== NCU06200 (DUF1682 domain-containing protein) in Neurospora crassa [Q7SBC3] ==

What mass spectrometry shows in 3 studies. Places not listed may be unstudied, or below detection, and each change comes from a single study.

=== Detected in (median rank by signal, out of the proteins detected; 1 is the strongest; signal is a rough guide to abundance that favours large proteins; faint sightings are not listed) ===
  mycelium; rank 770 of 3600 (1 study)
  conidia; rank 940 of 3600 (1 study)
  cultured cells; rank 990 of 3200 (2 studies, 570 to 1400)